Title: Aedes aegypti Myosin VI (5564399) [A0A6I8TA52]

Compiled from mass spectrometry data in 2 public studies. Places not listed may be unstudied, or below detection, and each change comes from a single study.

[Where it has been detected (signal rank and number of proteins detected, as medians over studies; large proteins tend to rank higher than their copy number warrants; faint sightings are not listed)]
  Aag-2 cells	rank 510 of 1400 (1 study)
  testis (Aedes aegypti with Wolbachia pipientis)	rank 670 of 2400 (1 study)
  Aag-2 cells (Aedes aegypti with Chikungunya virus)	rank 490 of 1300 (1 study)

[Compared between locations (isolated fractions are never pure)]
  early embryo vs testis — Aedes aegypti — quantified only in testis (n=3)